Title: TG 15:0_34:0

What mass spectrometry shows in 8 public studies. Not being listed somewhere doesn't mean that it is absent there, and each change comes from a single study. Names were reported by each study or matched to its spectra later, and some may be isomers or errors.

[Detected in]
* blood plasma (Homo sapiens); 3 studies
* blood serum (Homo sapiens); 1 study
* umbilical cord blood plasma (Homo sapiens); 1 study
* T-47D cells (Homo sapiens); 1 study
* A549 cells (Homo sapiens); 1 study
* bone marrow-derived macrophages (Mus musculus); 1 study

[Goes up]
* bone marrow-derived macrophages from male C57BL/6J mice; acetylated LDL preload vs untreated: 6× (n=4)
* bone marrow-derived macrophages from male C57BL/6J mice; TLR2 ligand (48 h) vs untreated: 2.7× (n=4)
* bone marrow-derived macrophages from male C57BL/6J mice; TLR3 ligand (48 h) vs untreated: 15× (n=4)
* bone marrow-derived macrophages from male C57BL/6J mice; TLR4 ligand (48 h) vs untreated: 37× (n=4); this study has 5 more such comparisons
* bone marrow-derived macrophages differentiated in culture from C57BL/6J mice; TLR2 ligand (24 h) vs untreated: 1.7× (n=4)
* bone marrow-derived macrophages differentiated in culture from C57BL/6J mice; TLR3 ligand (24 h) vs untreated: 1.7× (n=4)
* bone marrow-derived macrophages differentiated in culture from C57BL/6J mice; TLR4 ligand (24 h) vs untreated: 2.6× (n=4)
* bone marrow-derived macrophages differentiated in culture from C57BL/6J mice; TLR7 ligand (24 h) vs untreated: 1.7× (n=4); this study has 6 more such comparisons
* bone marrow-derived macrophages from C57BL/6J mice; TLR2 ligand (48 h) vs untreated, wild type: quantified only in WT TLR2 (n=4)
* bone marrow-derived macrophages from C57BL/6J mice; TLR3 ligand (48 h) vs untreated, TRIF knockout: quantified only in TRIFKO TLR3 (n=4)
* bone marrow-derived macrophages from C57BL/6J mice; TLR2 ligand (48 h) vs untreated: 7.5× (n=4)
* bone marrow-derived macrophages from C57BL/6J mice; TLR3 ligand (48 h) vs untreated: 22× (n=4)
* bone marrow-derived macrophages from C57BL/6J mice; TLR4 ligand (48 h) vs untreated: 41× (n=4)
* bone marrow-derived macrophages from C57BL/6J mice; TLR7 ligand (48 h) vs untreated: 44× (n=4); this study has 2 more such comparisons
* bone marrow-derived macrophages from C57BL/6J mice, wild-type; interferon-beta vs untreated: 3.2× (n=4)
* bone marrow-derived macrophages from C57BL/6J mice, wild-type; interferon-gamma vs untreated: 2.1× (n=4)
* bone marrow-derived macrophages from C57BL/6J mice, wild-type; TLR3 ligand vs untreated: 8.3× (n=4)
* bone marrow-derived macrophages from C57BL/6J mice, wild-type; TLR4 ligand vs untreated: 25× (n=4); this study has 4 more such comparisons
* human MCF-7 breast cancer cells; giredestrant (1 nM, 7 days) vs DMSO: 2.1× (n=4)
* human MCF-7 breast cancer cells; palbociclib (200 nM, 7 days) vs DMSO: 1.6× (n=4)
* human MCF-7 breast cancer cells; giredestrant plus palbociclib (7 days) vs DMSO: 3.7× (n=4)

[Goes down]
* human A549 lung cancer cells with doxycycline-inducible NRF2 shRNA and rescue construct; doxycycline vs no doxycycline, luciferase construct: 1.6× (n=4)